## HINT3 – Adenosine 5'-monophosphoramidase HINT3 in Sus scrofa

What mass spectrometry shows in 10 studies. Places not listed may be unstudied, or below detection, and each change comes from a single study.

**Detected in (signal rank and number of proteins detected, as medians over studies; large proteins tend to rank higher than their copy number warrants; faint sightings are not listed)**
* sperm; #280 of 1700 (1 study)
* sperm; #310 of 1500 (2 studies, 240 to 380)
* caudate nucleus; #2300 of 5100 (1 study)
* pituitary gland; #2700 of 6400 (1 study)
* skeletal muscle; #2100 of 3000 (1 study)
* pancreas; #3300 of 6500 (2 studies, 2600 to 4000)
* lung; #3500 of 6100 (1 study)
* longissimus dorsi muscle; #3500 of 5100 (1 study)

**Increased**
* 6 months vs 0 months old, large-body Lijiang pigs, in longissimus dorsi muscle of large-body Lijiang pigs: 2.2-fold (n=3)
* 6 months vs 0 months old, small-body Lijiang pigs, in longissimus dorsi muscle of small-body Lijiang pigs: 1.7-fold (n=3)